Title: Pseudomonas aeruginosa spdH (Spermidine dehydrogenase, SpdH) [Q9HXS8]

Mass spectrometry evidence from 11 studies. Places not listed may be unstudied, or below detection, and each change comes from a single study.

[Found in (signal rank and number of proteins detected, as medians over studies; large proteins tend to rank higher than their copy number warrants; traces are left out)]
  cultured cells (Pseudomonas aeruginosa with Pseudomonas phage phiKZ); #280 of 3000 (2 studies, 220 to 340)
  intracellular in epithelial cells (Pseudomonas aeruginosa with Homo sapiens); #1100 of 4200 (1 study)
  cultured cells (Pseudomonas aeruginosa with Pseudomonas phage WCHPA-P1); #1100 of 3400 (1 study)
  cultured cells; #1100 of 3000 (8 studies, middle half 580 to 1500)

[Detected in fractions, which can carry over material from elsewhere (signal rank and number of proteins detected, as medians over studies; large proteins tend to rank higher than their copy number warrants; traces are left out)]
  cultured cells, soluble fraction; #420 of 2200 (1 study)